EGM_05676, Rho GTPase-activating protein 1 in Macaca fascicularis

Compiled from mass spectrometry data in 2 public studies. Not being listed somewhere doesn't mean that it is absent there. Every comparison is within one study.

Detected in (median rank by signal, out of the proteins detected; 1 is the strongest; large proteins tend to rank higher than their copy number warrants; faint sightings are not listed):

cerebral cortex [rank 810 of 5300 (1 study)]
spinal cord [rank 1400 of 5200 (1 study)]
liver [rank 2300 of 4300 (1 study)]